rps29, Small ribosomal subunit protein uS14 in Danio rerio [Q6Q419]

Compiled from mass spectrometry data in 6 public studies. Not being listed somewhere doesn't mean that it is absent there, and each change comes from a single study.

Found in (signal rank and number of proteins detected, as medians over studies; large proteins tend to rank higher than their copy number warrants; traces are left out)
PAC2 cells; #960 of 6400 (1 study)
liver; #940 of 5200 (1 study)
larval trunk; #1700 of 5700 (1 study)
larva; #870 of 1300 (1 study)
ventricle; #2700 of 5000 (1 study)

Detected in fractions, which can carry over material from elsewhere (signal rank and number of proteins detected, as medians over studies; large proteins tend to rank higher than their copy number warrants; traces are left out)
lens, cortex; #290 of 1600 (1 study)
lens, nucleus; #440 of 1500 (1 study)